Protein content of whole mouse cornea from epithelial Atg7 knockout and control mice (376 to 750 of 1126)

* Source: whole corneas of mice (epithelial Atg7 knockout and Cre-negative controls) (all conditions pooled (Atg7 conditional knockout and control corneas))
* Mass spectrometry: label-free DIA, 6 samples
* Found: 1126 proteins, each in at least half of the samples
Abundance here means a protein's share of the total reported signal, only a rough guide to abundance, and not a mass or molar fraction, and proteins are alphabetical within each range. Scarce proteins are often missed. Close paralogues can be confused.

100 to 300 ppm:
* Acaa2 3-ketoacyl-CoA thiolase, mitochondrial [Q8BWT1]
* Acsl1 Long-chain-fatty-acid--CoA ligase 1 [P41216]
* Add3 Gamma-adducin [Q9QYB5]
* Adk Adenosine kinase [P55264]
* Adss2 Adenylosuccinate synthetase isozyme 2 [P46664]
* Ak1 Adenylate kinase isoenzyme 1 [Q9R0Y5]
* Alcam CD166 antigen [Q61490]
* Aldh9a1 4-trimethylaminobutyraldehyde dehydrogenase [Q9JLJ2]
* Anpep Aminopeptidase N [P97449]
* Ap2b1 AP-2 complex subunit beta [Q9DBG3]
* Ap2s1 AP-2 complex subunit sigma [P62743]
* Apoa1 Apolipoprotein A-I [Q00623]
* Aqp5 Aquaporin-5 [Q9WTY4]
* Arpc1b Actin-related protein 2/3 complex subunit 1B [Q9WV32]
* Asph Aspartyl/asparaginyl beta-hydroxylase [Q8BSY0]
* Atic Bifunctional purine biosynthesis protein ATIC [Q9CWJ9]
* Atp1b3 Sodium/potassium-transporting ATPase subunit beta-3 [P97370]
* Atp5po ATP synthase peripheral stalk subunit OSCP, mitochondrial [Q9DB20]
* Atp6v1a V-type proton ATPase catalytic subunit A [P50516]
* Bcl2l13 Bcl-2-like protein 13 [P59017]
* Calu Calumenin [O35887]
* Cand1 Cullin-associated NEDD8-dissociated protein 1 [Q6ZQ38]
* Capzb F-actin-capping protein subunit beta [P47757]
* Cct5 T-complex protein 1 subunit epsilon [P80316]
* Cdh1 Cadherin-1 [P09803]
* Cndp2 Cytosolic non-specific dipeptidase [Q9D1A2]
* Col4a1 Collagen alpha-1(IV) chain [P02463]
* Copb2 Coatomer subunit beta' [O55029]
* Copg2 Coatomer subunit gamma-2 [Q9QXK3]
* Cp Ceruloplasmin [Q61147]
* Crygb Gamma-crystallin B [P04344]
* Ddb1 DNA damage-binding protein 1 [Q3U1J4]
* Ddost Dolichyl-diphosphooligosaccharide--protein glycosyltransferase 48 kDa subunit [O54734]
* Ddx1 ATP-dependent RNA helicase DDX1 [Q91VR5]
* Dhx9 ATP-dependent RNA helicase A [O70133]
* Dnm2 Dynamin-2 [P39054]
* Dpp3 Dipeptidyl peptidase 3 [Q99KK7]
* Dync1i2 Cytoplasmic dynein 1 intermediate chain 2 [O88487]
* Echs1 Enoyl-CoA hydratase, mitochondrial [Q8BH95]
* Eef1b Elongation factor 1-beta [O70251]
* Ehd2 EH domain-containing protein 2 [Q8BH64]
* Eif2s1 Eukaryotic translation initiation factor 2 subunit 1 [Q6ZWX6]
* Eif2s2 Eukaryotic translation initiation factor 2 subunit 2 [Q99L45]
* Eif3g Eukaryotic translation initiation factor 3 subunit G [Q9Z1D1]
* Eif3i Eukaryotic translation initiation factor 3 subunit I [Q9QZD9]
* Eif4b Eukaryotic translation initiation factor 4B [Q8BGD9]
* Eif5a Eukaryotic translation initiation factor 5A-1 [P63242]
* Epb41l1 Band 4.1-like protein 1 [Q9Z2H5]
* Eppk1 Epiplakin [Q8R0W0]
* Eprs1 Bifunctional glutamate/proline--tRNA ligase [Q8CGC7]
* Eps8l2 Epidermal growth factor receptor kinase substrate 8-like protein 2 [Q99K30]
* Erp44 Endoplasmic reticulum resident protein 44 [Q9D1Q6]
* Fam83a Protein FAM83A [Q8K2P2]
* Fam83h Protein FAM83H [Q148V8]
* Fasn Fatty acid synthase [P19096]
* Fgb Fibrinogen beta chain [Q8K0E8]
* Fgg Fibrinogen gamma chain [Q8VCM7]
* Flna Filamin-A [Q8BTM8]
* Flnb Filamin-B [Q80X90]
* Gatd3 Glutamine amidotransferase-like class 1 domain-containing protein 3, mitochondrial [Q9D172]
* Gfap Glial fibrillary acidic protein [P03995]
* Glul Glutamine synthetase [P15105]
* Gnai3 Guanine nucleotide-binding protein G(i) subunit alpha-3 [Q9DC51]
* Gpx1 Glutathione peroxidase 1 [P11352]
* Hadh Hydroxyacyl-coenzyme A dehydrogenase, mitochondrial [Q61425]
* Hadhb Trifunctional enzyme subunit beta, mitochondrial [Q99JY0]
* Hdlbp Vigilin [Q8VDJ3]
* Hk1 Hexokinase-1 [P17710]
* Hnrnpm Heterogeneous nuclear ribonucleoprotein M [Q9D0E1]
* Hnrnpul2 Heterogeneous nuclear ribonucleoprotein U-like protein 2 [Q00PI9]
* Hp1bp3 Heterochromatin protein 1-binding protein 3 [Q3TEA8]
* Hsd17b12 Very-long-chain 3-oxoacyl-CoA reductase [O70503]
* Hspa4 Heat shock 70 kDa protein 4 [Q61316]
* Hyou1 Hypoxia up-regulated protein 1 [Q9JKR6]
* Ide Insulin-degrading enzyme [Q9JHR7]
* Idh2 Isocitrate dehydrogenase [NADP], mitochondrial [P54071]
* Ifi202 Interferon-activable protein 202 [Q9R002]
* Igkc Immunoglobulin kappa constant [P01837]
* Immt MICOS complex subunit Mic60 [Q8CAQ8]
* Itga6 Integrin alpha-6 [Q61739]
* Itgb1 Integrin beta-1 [P09055]
* Itgb4 Integrin beta-4 [A2A863]
* Itih2 Inter-alpha-trypsin inhibitor heavy chain H2 [Q61703]
* Kng1 Kininogen-1 [O08677]
* Kpnb1 Importin subunit beta-1 [P70168]
* Lamb1 Laminin subunit beta-1 [P02469]
* Lamb2 Laminin subunit beta-2 [Q61292]
* Lamb3 Laminin subunit beta-3 [Q61087]
* Lamc1 Laminin subunit gamma-1 [P02468]
* Ldhb L-lactate dehydrogenase B chain [P16125]
* Lman2 Vesicular integral-membrane protein VIP36 [Q9DBH5]
* Lrrc59 Leucine-rich repeat-containing protein 59 [Q922Q8]
* Mapk1 Mitogen-activated protein kinase 1 [P63085]
* Mapk3 Mitogen-activated protein kinase 3 [Q63844]
* Matn4 Matrilin-4 [O89029]
* Mb Myoglobin [P04247]
* Msn Moesin [P26041]
* Mtarc2 Mitochondrial amidoxime reducing component 2 [Q922Q1]
* Mtco2 Cytochrome c oxidase subunit 2 [P00405]
* Mtdh Protein LYRIC [Q80WJ7]
* Mthfd1 C-1-tetrahydrofolate synthase, cytoplasmic [Q922D8]
* Muc4 Mucin-4 [Q8JZM8]
* Mug1 Murinoglobulin-1 [P28665]
* Mvp Major vault protein [Q9EQK5]
* Myo1c Unconventional myosin-Ic [Q9WTI7]
* Myo6 Unconventional myosin-VI [Q64331]
* Nedd4 E3 ubiquitin-protein ligase NEDD4 [P46935]
* Niban2 Protein Niban 2 [Q8R1F1]
* Nono Non-POU domain-containing octamer-binding protein [Q99K48]
* Nqo1 NAD(P)H dehydrogenase [quinone] 1 [Q64669]
* Numa1 Nuclear mitotic apparatus protein 1 [E9Q7G0]
* Obp1a Odorant-binding protein 1a [Q9D3H2]
* Ola1 Obg-like ATPase 1 [Q9CZ30]
* Oxr1 Oxidation resistance protein 1 [Q4KMM3]
* Paics Bifunctional phosphoribosylaminoimidazole carboxylase/phosphoribosylaminoimidazole succinocarboxamide synthetase [Q9DCL9]
* Pak2 Serine/threonine-protein kinase PAK 2 [Q8CIN4]
* Papln Papilin [Q9EPX2]
* Pdcd4 Programmed cell death protein 4 [Q61823]
* Pdha1 Pyruvate dehydrogenase E1 component subunit alpha, somatic form, mitochondrial [P35486]
* Pdhb Pyruvate dehydrogenase E1 component subunit beta, mitochondrial [Q9D051]
* Pgam1 Phosphoglycerate mutase 1 [Q9DBJ1]
* Pgam2 Phosphoglycerate mutase 2 [O70250]
* Pgm1 Phosphoglucomutase-1 [Q9D0F9]
* Phb2 Prohibitin-2 [O35129]
* Phgdh D-3-phosphoglycerate dehydrogenase [Q61753]
* Pkp3 Plakophilin-3 [Q9QY23]
* Plg Plasminogen [P20918]
* Por NADPH--cytochrome P450 reductase [P37040]
* Postn Periostin [Q62009]
* Ppp1ca Serine/threonine-protein phosphatase PP1-alpha catalytic subunit [P62137]
* Prep Prolyl endopeptidase [Q9QUR6]
* Prkaca/Prkacb cAMP-dependent protein kinase catalytic subunit alpha [P05132]
* Psat1 Phosphoserine aminotransferase [Q99K85]
* Psma3 Proteasome subunit alpha type-3 [O70435]
* Psma6 Proteasome subunit alpha type-6 [Q9QUM9]
* Psmb1 Proteasome subunit beta type-1 [O09061]
* Psmb4 Proteasome subunit beta type-4 [P99026]
* Psmb5 Proteasome subunit beta type-5 [O55234]
* Psmb6 Proteasome subunit beta type-6 [Q60692]
* Psmc2 26S proteasome regulatory subunit 7 [P46471]
* Psmd2 26S proteasome non-ATPase regulatory subunit 2 [Q8VDM4]
* Psme1 Proteasome activator complex subunit 1 [P97371]
* Psme2 Proteasome activator complex subunit 2 [P97372]
* Ptms Parathymosin [Q9D0J8]
* Pura Transcriptional activator protein Pur-alpha [P42669]
* Rab18 Ras-related protein Rab-18 [P35293]
* Rab25 Ras-related protein Rab-25 [Q9WTL2]
* Rab2a Ras-related protein Rab-2A [P53994]
* Rab6a Ras-related protein Rab-6A [P35279]
* Rars1 Arginine--tRNA ligase, cytoplasmic [Q9D0I9]
* Rpl13 Large ribosomal subunit protein eL13 [P47963]
* Rpl14 Large ribosomal subunit protein eL14 [Q9CR57]
* Rpl18 Large ribosomal subunit protein eL18 [P35980]
* Rpl24 Large ribosomal subunit protein eL24 [Q8BP67]
* Rpl3 Large ribosomal subunit protein uL3 [P27659]
* Rpl9 Large ribosomal subunit protein uL6 [P51410]
* Rps5 Small ribosomal subunit protein uS7 [P97461]
* Sars1 Serine--tRNA ligase, cytoplasmic [P26638]
* Sec23a Protein transport protein Sec23A [Q01405]
* Selenbp1 Methanethiol oxidase [P17563]
* Serpina1b Alpha-1-antitrypsin 1-2 [P22599]
* Serpina1e Alpha-1-antitrypsin 1-5 [Q00898]
* Serpinf2 Alpha-2-antiplasmin [Q61247]
* Set Protein SET [Q9EQU5]
* Sh3gl2 Endophilin-A1 [Q62420]
* Slc25a12 Electrogenic aspartate/glutamate antiporter SLC25A12, mitochondrial [Q8BH59]
* Slc2a1 Solute carrier family 2, facilitated glucose transporter member 1 [P17809]
* Snd1 Staphylococcal nuclease domain-containing protein 1 [Q78PY7]
* Snx2 Sorting nexin-2 [Q9CWK8]
* Sord Sorbitol dehydrogenase [Q64442]
* Spon1 Spondin-1 [Q8VCC9]
* Srpx2 Sushi repeat-containing protein SRPX2 [Q8R054]
* Ssb Lupus La protein homolog [P32067]
* Ssr1 Translocon-associated protein subunit alpha [Q9CY50]
* Stom Stomatin [P54116]
* Syncrip Heterogeneous nuclear ribonucleoprotein Q [Q7TMK9]
* Thsd4 Thrombospondin type-1 domain-containing protein 4 [Q3UTY6]
* Tmpo Lamina-associated polypeptide 2, isoforms beta/delta/epsilon/gamma [Q61029]
* Tmx3 Protein disulfide-isomerase TMX3 [Q8BXZ1]
* Twf1 Twinfilin-1 [Q91YR1]
* Uqcrc1 Cytochrome b-c1 complex subunit 1, mitochondrial [Q9CZ13]
* Uqcrfs1 Cytochrome b-c1 complex subunit Rieske, mitochondrial [Q9CR68]
* Vdac3 Non-selective voltage-gated ion channel VDAC3 [Q60931]
* Vwa5a von Willebrand factor A domain-containing protein 5A [Q99KC8]
* Ywhah 14-3-3 protein eta [P68510]

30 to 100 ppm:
* Acadm Medium-chain specific acyl-CoA dehydrogenase, mitochondrial [P45952]
* Acadsb Short/branched chain specific acyl-CoA dehydrogenase, mitochondrial [Q9DBL1]
* Acat1 Acetyl-CoA acetyltransferase, mitochondrial [Q8QZT1]
* Aco1 Cytoplasmic aconitate hydratase [P28271]
* Acsl5 Long-chain-fatty-acid--CoA ligase 5 [Q8JZR0]
* Actn1 Alpha-actinin-1 [Q7TPR4]
* Adsl Adenylosuccinate lyase [P54822]
* Aldh6a1 Methylmalonate-semialdehyde/malonate-semialdehyde dehydrogenase [acylating], mitochondrial [Q9EQ20]
* Anxa11 Annexin A11 [P97384]
* Anxa3 Annexin A3 [O35639]
* Ap1b1 AP-1 complex subunit beta-1 [O35643]
* Ap2a2 AP-2 complex subunit alpha-2 [P17427]
* Ap2m1 AP-2 complex subunit mu [P84091]
* Apeh Acylamino-acid-releasing enzyme [Q8R146]
* Arcn1 Coatomer subunit delta [Q5XJY5]
* Arpc1a Actin-related protein 2/3 complex subunit 1A [Q9R0Q6]
* Arpc3 Actin-related protein 2/3 complex subunit 3 [Q9JM76]
* Aspn Asporin [Q99MQ4]
* Atp6v1b2 V-type proton ATPase subunit B, brain isoform [P62814]
* Blmh Bleomycin hydrolase [Q8R016]
* Bsg Basigin [P18572]
* Btf3l4 Transcription factor BTF3 homolog 4 [Q9CQH7]
* Bzw1 eIF5-mimic protein 2 [Q9CQC6]
* Cavin1 Caveolae-associated protein 1 [O54724]
* Cdc37 Hsp90 co-chaperone Cdc37 [Q61081]
* Ces2c Acylcarnitine hydrolase [Q91WG0]
* Cfb Complement factor B [P04186]
* Cfh Complement factor H [P06909]
* Ckb Creatine kinase B-type [Q04447]
* Col18a1 Collagen alpha-1(XVIII) chain [P39061]
* Copb1 Coatomer subunit beta [Q9JIF7]
* Cryab Alpha-crystallin B chain [P23927]
* Crygs Gamma-crystallin S [O35486]
* Csnk1a1 Casein kinase I isoform alpha [Q8BK63]
* Ctbp1 C-terminal-binding protein 1 [O88712]
* Ctnnb1 Catenin beta-1 [Q02248]
* Ctnnd1 Catenin delta-1 [P30999]
* Ctsd Cathepsin D [P18242]
* Cyfip1 Cytoplasmic FMR1-interacting protein 1 [Q7TMB8]
* Cyp3a13 Cytochrome P450 3A13 [Q64464]
* D1Pas1/Ddx3x Putative ATP-dependent RNA helicase Pl10 [P16381]
* Dbnl Drebrin-like protein [Q62418]
* Dctn2 Dynactin subunit 2 [Q99KJ8]
* Ddah1 N(G),N(G)-dimethylarginine dimethylaminohydrolase 1 [Q9CWS0]
* Dlst Dihydrolipoyllysine-residue succinyltransferase component of 2-oxoglutarate dehydrogenase complex, mitochondrial [Q9D2G2]
* Dnajc8 DnaJ homolog subfamily C member 8 [Q6NZB0]
* Dock1 Dedicator of cytokinesis protein 1 [Q8BUR4]
* Dpep1 Dipeptidase 1 [P31428]
* Dsg3 Desmoglein-3 [O35902]
* Dst Dystonin [Q91ZU6]
* Egfr Epidermal growth factor receptor [Q01279]
* Ehd4 EH domain-containing protein 4 [Q9EQP2]
* Eif3d Eukaryotic translation initiation factor 3 subunit D [O70194]
* Eif3j1/Eif3j2 Eukaryotic translation initiation factor 3 subunit J-A [Q3UGC7]
* Eif3l Eukaryotic translation initiation factor 3 subunit L [Q8QZY1]
* Eif4a3 Eukaryotic initiation factor 4A-III [Q91VC3]
* Eif4g1 Eukaryotic translation initiation factor 4 gamma 1 [Q6NZJ6]
* Eif6 Eukaryotic translation initiation factor 6 [O55135]
* Epb41l2 Band 4.1-like protein 2 [O70318]
* Ermp1 Endoplasmic reticulum metallopeptidase 1 [Q3UVK0]
* Etfa Electron transfer flavoprotein subunit alpha, mitochondrial [Q99LC5]
* Fdps Farnesyl pyrophosphate synthase [Q920E5]
* Fga Fibrinogen alpha chain [E9PV24]
* Gars1 Glycine--tRNA ligase [Q9CZD3]
* Gda Guanine deaminase [Q9R111]
* Gdi1 Rab GDP dissociation inhibitor alpha [P50396]
* Get3 ATPase GET3 [O54984]
* Gna11 Guanine nucleotide-binding protein subunit alpha-11 [P21278]
* Gpt Alanine aminotransferase 1 [Q8QZR5]
* Gpx4 Phospholipid hydroperoxide glutathione peroxidase GPX4 [O70325]
* Gspt1 Eukaryotic peptide chain release factor GTP-binding subunit ERF3A [Q8R050]
* Hars1 Histidine--tRNA ligase, cytoplasmic [Q61035]
* Hba Hemoglobin subunit alpha [P01942]
* Hbb-b1 Hemoglobin subunit beta-1 [P02088]
* Hmgb1 High mobility group protein B1 [P63158]
* Hmgn5 High mobility group nucleosome-binding domain-containing protein 5 [Q9JL35]
* Hsd17b4 Peroxisomal multifunctional enzyme type 2 [P51660]
* Hspa9 Stress-70 protein, mitochondrial [P38647]
* Iars1 Isoleucine--tRNA ligase, cytoplasmic [Q8BU30]
* Idh3g Isocitrate dehydrogenase [NAD] subunit gamma 1, mitochondrial [P70404]
* Impa1 Inositol monophosphatase 1 [O55023]
* Impdh2 Inosine-5'-monophosphate dehydrogenase 2 [P24547]
* Itih1 Inter-alpha-trypsin inhibitor heavy chain H1 [Q61702]
* Itih3 Inter-alpha-trypsin inhibitor heavy chain H3 [Q61704]
* Ivd Isovaleryl-CoA dehydrogenase, mitochondrial [Q9JHI5]
* Kctd12 BTB/POZ domain-containing protein KCTD12 [Q6WVG3]
* Kif5b Kinesin-1 heavy chain [Q61768]
* Kpna3 Importin subunit alpha-4 [O35344]
* Krt18 Keratin, type I cytoskeletal 18 [P05784]
* Krt80 Keratin, type II cytoskeletal 80 [Q0VBK2]
* Lad1 Ladinin-1 [P57016]
* Lama2 Laminin subunit alpha-2 [Q60675]
* Lama5 Laminin subunit alpha-5 [Q61001]
* Lgals3 Galectin-3 [P16110]
* Lima1 LIM domain and actin-binding protein 1 [Q9ERG0]
* Lman1 Protein ERGIC-53 [Q9D0F3]
* Lmnb2 Lamin-B2 [P21619]
* Loxl1 Lysyl oxidase homolog 1 [P97873]
* Lrp1 Prolow-density lipoprotein receptor-related protein 1 [Q91ZX7]
* Lrpap1 Alpha-2-macroglobulin receptor-associated protein [P55302]
* Lta4h Leukotriene A-4 hydrolase [P24527]
* Macf1 Microtubule-actin cross-linking factor 1, isoforms 1/2/3/4 [Q9QXZ0]
* Map2k1 Dual specificity mitogen-activated protein kinase kinase 1 [P31938]
* Map4 Microtubule-associated protein 4 [P27546]
* Mcm3 DNA replication licensing factor MCM3 [P25206]
* Mcu Calcium uniporter protein, mitochondrial [Q3UMR5]
* Mpst 3-mercaptopyruvate sulfurtransferase [Q99J99]
* Myh11 Myosin-11 [O08638]
* Myoc Myocilin [O70624]
* Nampt Nicotinamide phosphoribosyltransferase [Q99KQ4]
* Nckap1 Nck-associated protein 1 [P28660]
* Niban1 Protein Niban 1 [Q3UW53]
* Nid2 Nidogen-2 [O88322]
* Nras/Hras GTPase NRas [P08556]
* Ogdh 2-oxoglutarate dehydrogenase complex component E1 [Q60597]
* Pafah1b1 Platelet-activating factor acetylhydrolase IB subunit beta [P63005]
* Pc Pyruvate carboxylase, mitochondrial [Q05920]
* Pcbp2 Poly(rC)-binding protein 2 [Q61990]
* Pcolce Procollagen C-endopeptidase enhancer 1 [Q61398]
* Pdia6 Protein disulfide-isomerase A6 [Q922R8]
* Pdlim1 PDZ and LIM domain protein 1 [O70400]
* Pdxdc1 Pyridoxal-dependent decarboxylase domain-containing protein 1 [Q99K01]
* Pfkl ATP-dependent 6-phosphofructokinase, liver type [P12382]
* Pitpnb Phosphatidylinositol transfer protein beta isoform [P53811]
* Pnp Purine nucleoside phosphorylase [P23492]
* Ppp2cb Serine/threonine-protein phosphatase 2A catalytic subunit beta isoform [P62715]
* Prkar2a cAMP-dependent protein kinase type II-alpha regulatory subunit [P12367]
* Prmt1 Protein arginine N-methyltransferase 1 [Q9JIF0]
* Prph2 Peripherin-2 [P15499]
* Psmc1 26S proteasome regulatory subunit 4 [P62192]
* Psmc4 26S proteasome regulatory subunit 6B [P54775]
* Psmc5 26S proteasome regulatory subunit 8 [P62196]
* Psmd11 26S proteasome non-ATPase regulatory subunit 11 [Q8BG32]
* Psmd12 26S proteasome non-ATPase regulatory subunit 12 [Q9D8W5]
* Psmd13 26S proteasome non-ATPase regulatory subunit 13 [Q9WVJ2]
* Psmd3 26S proteasome non-ATPase regulatory subunit 3 [P14685]
* Pzp Pregnancy zone protein [Q61838]
* Qars1 Glutamine--tRNA ligase [Q8BML9]
* Ralb Ras-related protein Ral-B [Q9JIW9]
* Raly RNA-binding protein Raly [Q64012]
* Rbbp4 Histone-binding protein RBBP4 [Q60972]
* Rbm8a RNA-binding protein 8A [Q9CWZ3]
* Rbmxl1/Rbmx RNA binding motif protein, X-linked-like-1 [Q91VM5]
* Rdx Radixin [P26043]
* Rpl12 Large ribosomal subunit protein uL11 [P35979]
* Rpn1 Dolichyl-diphosphooligosaccharide--protein glycosyltransferase subunit 1 [Q91YQ5]
* Rps10 Small ribosomal subunit protein eS10 [P63325]
* Rps2 Small ribosomal subunit protein uS5 [P25444]
* Rps6 Small ribosomal subunit protein eS6 [P62754]
* Rps6ka3 Ribosomal protein S6 kinase alpha-3 [P18654]
* Rras Ras-related protein R-Ras [P10833]
* Rrbp1 Ribosome-binding protein 1 [Q99PL5]
* Rtn4 Reticulon-4 [Q99P72]
* Ruvbl2 RuvB-like 2 [Q9WTM5]
* Sacm1l Phosphatidylinositol-3-phosphatase SAC1 [Q9EP69]
* Sarnp SAP domain-containing ribonucleoprotein [Q9D1J3]
* Scamp1 Secretory carrier-associated membrane protein 1 [Q8K021]
* Sec22b Vesicle-trafficking protein SEC22b [O08547]
* Septin2 Septin-2 [P42208]
* Serpinh1 Serpin H1 [P19324]
* Sfxn3 Sideroflexin-3 [Q91V61]
* Slc25a1 Tricarboxylate transport protein, mitochondrial [Q8JZU2]
* Slc25a11 Mitochondrial 2-oxoglutarate/malate carrier protein [Q9CR62]
* Slc25a24 Mitochondrial adenyl nucleotide antiporter SLC25A24 [Q8BMD8]
* Smarcc2 SWI/SNF complex subunit SMARCC2 [Q6PDG5]
* Snrpd1 Small nuclear ribonucleoprotein Sm D1 [P62315]
* Src Proto-oncogene tyrosine-protein kinase Src [P05480]
* Stip1 Stress-induced-phosphoprotein 1 [Q60864]
* Strn Striatin [O55106]
* Stt3a Dolichyl-diphosphooligosaccharide--protein glycosyltransferase subunit STT3A [P46978]
* Sucla2 Succinate--CoA ligase [ADP-forming] subunit beta, mitochondrial [Q9Z2I9]
* Tars1 Threonine--tRNA ligase 1, cytoplasmic [Q9D0R2]
* Tjp2 Tight junction protein 2 [Q9Z0U1]
* Tln1 Talin-1 [P26039]
* Tmed4 Transmembrane emp24 domain-containing protein 4 [Q8R1V4]
* Tmem43 Transmembrane protein 43 [Q9DBS1]
* Tmprss11a Transmembrane protease serine 11A [Q3UQ41]
* Tomm34 Mitochondrial import receptor subunit TOM34 [Q9CYG7]
* Tpd52l2 Tumor protein D54 [Q9CYZ2]
* Tpm1 Tropomyosin alpha-1 chain [P58771]
* Trim28 Transcription intermediary factor 1-beta [Q62318]
* Tufm Elongation factor Tu, mitochondrial [Q8BFR5]
* Txnl1 Thioredoxin-like protein 1 [Q8CDN6]
* Uba2 SUMO-activating enzyme subunit 2 [Q9Z1F9]
* Ube2v1/Ube2v2 Ubiquitin-conjugating enzyme E2 variant 1 [Q9CZY3]
* Ugdh UDP-glucose 6-dehydrogenase [O70475]
* Uqcrc2 Cytochrome b-c1 complex subunit 2, mitochondrial [Q9DB77]
* Vapa Vesicle-associated membrane protein-associated protein A [Q9WV55]
* Vars1 Valine--tRNA ligase [Q9Z1Q9]
* Vps26a Vacuolar protein sorting-associated protein 26A [P40336]